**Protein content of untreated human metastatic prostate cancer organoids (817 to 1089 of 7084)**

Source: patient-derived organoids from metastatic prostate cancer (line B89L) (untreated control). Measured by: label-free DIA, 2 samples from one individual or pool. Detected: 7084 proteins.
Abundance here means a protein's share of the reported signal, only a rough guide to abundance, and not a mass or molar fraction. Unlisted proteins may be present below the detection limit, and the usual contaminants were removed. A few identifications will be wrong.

gene,name,abundance (ppm)
PITPNA,Phosphatidylinositol transfer protein alpha isoform,210
CHCHD2,Coiled-coil-helix-coiled-coil-helix domain-containing protein 2,210
MT-ATP6,ATP synthase F(0) complex subunit a,210
RALY,RNA-binding protein Raly,210
DNPEP,Aspartyl aminopeptidase,210
ENO2,Gamma-enolase,210
PSMA2,Proteasome subunit alpha type-2,210
DKC1,H/ACA ribonucleoprotein complex subunit DKC1,210
CAB39L,Calcium-binding protein 39-like,210
FARSB,Phenylalanine--tRNA ligase beta subunit,210
PSMD6,26S proteasome non-ATPase regulatory subunit 6,210
NOP14,Nucleolar protein 14,210
FKBP3,Peptidyl-prolyl cis-trans isomerase FKBP3,210
CIRBP,Cold-inducible RNA-binding protein,210
DDAH2,Putative hydrolase DDAH2,210
RANBP1,Ran-specific GTPase-activating protein,210
MUC1,Mucin-1,210
ARSA,Arylsulfatase A,210
ANXA11,Annexin A11,210
OAS2,2'-5'-oligoadenylate synthase 2,210
C1QBP,"Complement component 1 Q subcomponent-binding protein, mitochondrial",210
LANCL1,Glutathione S-transferase LANCL1,200
PITPNB,Phosphatidylinositol transfer protein beta isoform,200
TECR,Very-long-chain enoyl-CoA reductase,200
ILVBL,2-hydroxyacyl-CoA lyase 2,200
HMGB3,High mobility group protein B3,200
NDUFA9,"NADH dehydrogenase [ubiquinone] 1 alpha subcomplex subunit 9, mitochondrial",200
SNRNP200,U5 small nuclear ribonucleoprotein 200 kDa helicase,200
FAU,Ubiquitin-like FUBI-ribosomal protein eS30 fusion protein,200
PITRM1,"Presequence protease, mitochondrial",200
GNB2,Guanine nucleotide-binding protein G(I)/G(S)/G(T) subunit beta-2,200
TM9SF4,Transmembrane 9 superfamily member 4,200
RPL22L1,Ribosomal protein eL22-like,200
FUCA1,Tissue alpha-L-fucosidase,200
ABCF1,ATP-binding cassette sub-family F member 1,200
SGPL1,Sphingosine-1-phosphate lyase 1,200
SNRNP70,U1 small nuclear ribonucleoprotein 70 kDa,200
CHMP4B,Charged multivesicular body protein 4b,200
ADAR,Double-stranded RNA-specific adenosine deaminase,200
PSMB5,Proteasome subunit beta type-5,200
APEX1,DNA repair nuclease/redox regulator APEX1,200
OLA1,Obg-like ATPase 1,200
SLC25A10,Mitochondrial dicarboxylate carrier,200
GGH,Gamma-glutamyl hydrolase,200
TKFC,Triokinase/FMN cyclase,200
PSMF1,Proteasome inhibitor PI31 subunit,200
RTCB,RNA-splicing ligase RtcB homolog,200
KTN1,Kinectin,200
ANXA4,Annexin A4,200
GLRX3,Glutaredoxin-3,200
GALNT3,Polypeptide N-acetylgalactosaminyltransferase 3,200
SCIN,Scinderin,200
PSMC5,26S proteasome regulatory subunit 8,200
DDX6,Probable ATP-dependent RNA helicase DDX6,200
CSNK2A1,Casein kinase II subunit alpha,200
NOG,Noggin,200
EIF3M,Eukaryotic translation initiation factor 3 subunit M,200
STRBP,Spermatid perinuclear RNA-binding protein,200
ATP5MF,"ATP synthase F(0) complex subunit f, mitochondrial",190
REEP5,Receptor expression-enhancing protein 5,190
EIF3L,Eukaryotic translation initiation factor 3 subunit L,190
GORASP2,Golgi reassembly-stacking protein 2,190
TM9SF1,Transmembrane 9 superfamily member 1,190
TRIM25,E3 ubiquitin/ISG15 ligase TRIM25,190
MYOF,Myoferlin,190
PSMC4,26S proteasome regulatory subunit 6B,190
NHP2,H/ACA ribonucleoprotein complex subunit 2,190
NECAP2,Adaptin ear-binding coat-associated protein 2,190
TRA2B,Transformer-2 protein homolog beta,190
GNAS,Guanine nucleotide-binding protein G(s) subunit alpha isoforms short,190
TXNDC12,Thioredoxin domain-containing protein 12,190
DHX15,ATP-dependent RNA helicase DHX15,190
PSMC6,26S proteasome regulatory subunit 10B,190
RBM25,RNA-binding protein 25,190
PSMB4,Proteasome subunit beta type-4,190
POR,NADPH--cytochrome P450 reductase,190
POGLUT3,Protein O-glucosyltransferase 3,190
DPYSL2,Dihydropyrimidinase-related protein 2,190
EIF3H,Eukaryotic translation initiation factor 3 subunit H,190
POLR1E,DNA-directed RNA polymerase I subunit RPA49,190
EMD,Emerin,190
UBN2,Ubinuclein-2,190
HNRNPUL1,Heterogeneous nuclear ribonucleoprotein U-like protein 1,190
VSTM2L,V-set and transmembrane domain-containing protein 2-like protein,190
PPP2CB/PPP2CA,Serine/threonine-protein phosphatase 2A catalytic subunit beta isoform,190
TSPO,Translocator protein,190
SAMHD1,Deoxynucleoside triphosphate triphosphohydrolase SAMHD1,190
NIBAN1,Protein Niban 1,190
YWHAH,14-3-3 protein eta,190
FLNA,Filamin-A,190
MOGS,Mannosyl-oligosaccharide glucosidase,190
CCAR2,Cell cycle and apoptosis regulator protein 2,190
NDUFV1,"NADH dehydrogenase [ubiquinone] flavoprotein 1, mitochondrial",190
RANBP2,E3 SUMO-protein ligase RanBP2,190
EIF5,Eukaryotic translation initiation factor 5,190
RAD23A,UV excision repair protein RAD23 homolog A,190
SCP2,Sterol carrier protein 2,190
NUDC,Nuclear migration protein nudC,190
LRBA,Lipopolysaccharide-responsive and beige-like anchor protein,180
GNPNAT1,Glucosamine 6-phosphate N-acetyltransferase,180
RPS27L,Ribosomal protein eS27-like,180
EFTUD2,116 kDa U5 small nuclear ribonucleoprotein component,180
MESD,LRP chaperone MESD,180
KDM3B,Lysine-specific demethylase 3B,180
QSOX1,Sulfhydryl oxidase 1,180
HSD17B10,3-hydroxyacyl-CoA dehydrogenase type-2,180
CARS1,"Cysteine--tRNA ligase, cytoplasmic",180
PCNA,Proliferating cell nuclear antigen,180
INF2,Inverted formin-2,180
PGP,Glycerol-3-phosphate phosphatase,180
PSMC2,26S proteasome regulatory subunit 7,180
MRPL37,Large ribosomal subunit protein mL37,180
LAMB1,Laminin subunit beta-1,180
MYL9,Myosin regulatory light polypeptide 9,180
COL4A1,Collagen alpha-1(IV) chain,180
TP53I11,Tumor protein p53-inducible protein 11,180
OGDH,2-oxoglutarate dehydrogenase complex component E1,180
SCO1,"Protein SCO1 homolog, mitochondrial",180
RBM39,RNA-binding protein 39,180
OSBP,Oxysterol-binding protein 1,180
UBE2V1/UBE2V2,Ubiquitin-conjugating enzyme E2 variant 1,180
ATP5MG,"ATP synthase F(0) complex subunit g, mitochondrial",180
PFKM,"ATP-dependent 6-phosphofructokinase, muscle type",180
MYO6,Unconventional myosin-VI,180
PGM2L1,"Glucose 1,6-bisphosphate synthase",180
SF3B1,Splicing factor 3B subunit 1,180
SARNP,SAP domain-containing ribonucleoprotein,180
PMPCA,Mitochondrial-processing peptidase subunit alpha,180
BPNT1,"3'(2'),5'-bisphosphate nucleotidase 1",180
RAB10,Ras-related protein Rab-10,180
PSMB8,Proteasome subunit beta type-8,180
TLN1,Talin-1,170
HCFC1,Host cell factor 1,170
RPL27A,Large ribosomal subunit protein uL15,170
NDUFB9,NADH dehydrogenase [ubiquinone] 1 beta subcomplex subunit 9,170
MAPK3,Mitogen-activated protein kinase 3,170
VPS26A,Vacuolar protein sorting-associated protein 26A,170
SEPTIN7,Septin-7,170
TOLLIP,Toll-interacting protein,170
ATAD3A,ATPase family AAA domain-containing protein 3A,170
ECI1,"Enoyl-CoA delta isomerase 1, mitochondrial",170
LSM4,U6 snRNA-associated Sm-like protein LSm4,170
MAT2B,Methionine adenosyltransferase 2 subunit beta,170
HNRNPA0,Heterogeneous nuclear ribonucleoprotein A0,170
FIS1,Mitochondrial fission 1 protein,170
EML4,Echinoderm microtubule-associated protein-like 4,170
NDUFS3,"NADH dehydrogenase [ubiquinone] iron-sulfur protein 3, mitochondrial",170
GSPT1/GSPT2,Eukaryotic peptide chain release factor GTP-binding subunit ERF3A,170
ACAD8,"Isobutyryl-CoA dehydrogenase, mitochondrial",170
SEPTIN11,Septin-11,170
PUF60,Poly(U)-binding-splicing factor PUF60,170
UCHL5,Ubiquitin carboxyl-terminal hydrolase isozyme L5,170
IPO4,Importin-4,170
SF3B2,Splicing factor 3B subunit 2,170
MUC5B,Mucin-5B,170
SCFD1,Sec1 family domain-containing protein 1,170
ERLIN2,Erlin-2,170
MIX23,Protein MIX23,170
DNAJC3,DnaJ homolog subfamily C member 3,170
LCN2,Neutrophil gelatinase-associated lipocalin,170
REXO2,"Oligoribonuclease, mitochondrial",170
CD47,Leukocyte surface antigen CD47,170
SERPINB6,Serpin B6,170
BAK1,Bcl-2 homologous antagonist/killer,170
PSMB2,Proteasome subunit beta type-2,170
HID1,Protein HID1,170
G3BP2,Ras GTPase-activating protein-binding protein 2,170
PDHA1,"Pyruvate dehydrogenase E1 component subunit alpha, somatic form, mitochondrial",170
ATP1B3,Sodium/potassium-transporting ATPase subunit beta-3,170
SRI,Sorcin,170
IDH3A,"Isocitrate dehydrogenase [NAD] subunit alpha, mitochondrial",170
ARF6,ADP-ribosylation factor 6,170
MAP4,Microtubule-associated protein 4,170
PDHB,"Pyruvate dehydrogenase E1 component subunit beta, mitochondrial",170
IMPA1,Inositol monophosphatase 1,170
COX7A2,"Cytochrome c oxidase subunit 7A2, mitochondrial",170
PRKAR2A,cAMP-dependent protein kinase type II-alpha regulatory subunit,170
PGRMC1,Membrane-associated progesterone receptor component 1,170
SLC25A4,ADP/ATP translocase 1,170
LGALS3BP,Galectin-3-binding protein,160
LASP1,LIM and SH3 domain protein 1,160
EIF4H,Eukaryotic translation initiation factor 4H,160
GMPR2,GMP reductase 2,160
TPD52L2,Tumor protein D54,160
NSF,Vesicle-fusing ATPase,160
MMUT,"Methylmalonyl-CoA mutase, mitochondrial",160
ALG8,"Dolichyl pyrophosphate Glc1Man9GlcNAc2 alpha-1,3-glucosyltransferase",160
LIMA1,LIM domain and actin-binding protein 1,160
NASP,Nuclear autoantigenic sperm protein,160
PSMD13,26S proteasome non-ATPase regulatory subunit 13,160
MYO1D,Unconventional myosin-Id,160
SF3A2,Splicing factor 3A subunit 2,160
SSR4,Translocon-associated protein subunit delta,160
COX6B1,Cytochrome c oxidase subunit 6B1,160
KARS1,Lysine--tRNA ligase,160
EIF3D,Eukaryotic translation initiation factor 3 subunit D,160
ENAH,Protein enabled homolog,160
FLII,Protein flightless-1 homolog,160
EIF1AY/EIF1AX,"Eukaryotic translation initiation factor 1A, Y-chromosomal",160
FAM3B,Protein FAM3B,160
NUCB2,Nucleobindin-2,160
ESYT1,Extended synaptotagmin-1,160
SERF2,Small EDRK-rich factor 2,160
NDUFA2,NADH dehydrogenase [ubiquinone] 1 alpha subcomplex subunit 2,160
VPS35,Vacuolar protein sorting-associated protein 35,160
GGPS1,Geranylgeranyl pyrophosphate synthase,160
EXOSC6,Exosome complex component MTR3,160
NOMO1/NOMO2,BOS complex subunit NOMO1,160
USP5,Ubiquitin carboxyl-terminal hydrolase 5,160
FAHD1,"Oxaloacetate tautomerase FAHD1, mitochondrial",160
DYNLT1,Dynein light chain Tctex-type 1,160
PNN,Pinin,160
MECP2,Methyl-CpG-binding protein 2,160
RABAC1,Prenylated Rab acceptor protein 1,160
ME2,"NAD-dependent malic enzyme, mitochondrial",160
EIF3B,Eukaryotic translation initiation factor 3 subunit B,160
AP2A2,AP-2 complex subunit alpha-2,160
PHF5A,PHD finger-like domain-containing protein 5A,160
PFDN2,Prefoldin subunit 2,160
FAM162A,Protein FAM162A,160
THEM6,Protein THEM6,160
NCKAP1,Nck-associated protein 1,160
DDX1,ATP-dependent RNA helicase DDX1,160
NUDT21,Cleavage and polyadenylation specificity factor subunit 5,160
SUMF2,Inactive C-alpha-formylglycine-generating enzyme 2,160
SRP9,Signal recognition particle 9 kDa protein,160
NDUFA4,Cytochrome c oxidase subunit NDUFA4,160
TTLL12,Tubulin--tyrosine ligase-like protein 12,160
HACD3,Very-long-chain (3R)-3-hydroxyacyl-CoA dehydratase 3,160
HMOX2,Heme oxygenase 2,160
HMGN1,Non-histone chromosomal protein HMG-14,160
NUMA1,Nuclear mitotic apparatus protein 1,160
ACO1,Cytoplasmic aconitate hydratase,160
PSMD7,26S proteasome non-ATPase regulatory subunit 7,160
GPALPP1,GPALPP motifs-containing protein 1,160
HIBCH,"3-hydroxyisobutyryl-CoA hydrolase, mitochondrial",160
UQCRB,Cytochrome b-c1 complex subunit 7,160
LIG3,DNA ligase 3,160
CLIC4,Chloride intracellular channel protein 4,160
IDUA,Alpha-L-iduronidase,160
FAM120A,Constitutive coactivator of PPAR-gamma-like protein 1,150
FDFT1,Squalene synthase,150
APOOL,MICOS complex subunit MIC27,150
RAB4A,Ras-related protein Rab-4A,150
KYAT3,Kynurenine--oxoglutarate transaminase 3,150
PSMD3,26S proteasome non-ATPase regulatory subunit 3,150
MIPEP,Mitochondrial intermediate peptidase,150
VASP,Vasodilator-stimulated phosphoprotein,150
OAT,"Ornithine aminotransferase, mitochondrial",150
SCD,Stearoyl-CoA desaturase,150
VCL,Vinculin,150
PRMT1,Protein arginine N-methyltransferase 1,150
TOP1,DNA topoisomerase 1,150
DNAJB1,DnaJ homolog subfamily B member 1,150
HDHD5,Haloacid dehalogenase-like hydrolase domain-containing 5,150
PPP1R1B,Protein phosphatase 1 regulatory subunit 1B,150
RALA/RALB,Ras-related protein Ral-A,150
TBL2,Transducin beta-like protein 2,150
IDH3G,"Isocitrate dehydrogenase [NAD] subunit gamma, mitochondrial",150
NOP56,Nucleolar protein 56,150
GCN1,Stalled ribosome sensor GCN1,150
PPP2R2A,Serine/threonine-protein phosphatase 2A 55 kDa regulatory subunit B alpha isoform,150
ITPA,Inosine triphosphate pyrophosphatase,150
DOP1B,Protein DOP1B,150
RUVBL2,RuvB-like 2,150
NHERF1,Na(+)/H(+) exchange regulatory cofactor NHE-RF1,150
U2AF1,Splicing factor U2AF 35 kDa subunit,150
PRKRA,Interferon-inducible double-stranded RNA-dependent protein kinase activator A,150
MAPRE1,Microtubule-associated protein RP/EB family member 1,150
MRPS9,Small ribosomal subunit protein uS9m,150
HM13,Signal peptide peptidase,150
UPF1,Regulator of nonsense transcripts 1,150
HSPH1,Heat shock protein 105 kDa,150